Title: P0592C06.130 – Acyl carrier protein in Oryza sativa

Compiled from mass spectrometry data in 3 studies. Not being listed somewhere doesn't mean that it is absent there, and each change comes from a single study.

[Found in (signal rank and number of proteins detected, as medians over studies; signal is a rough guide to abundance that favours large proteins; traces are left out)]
seedling; rank 1700 of 4200 (1 study)
leaf; rank 3700 of 7500 (1 study)
seed; rank 3600 of 6000 (1 study)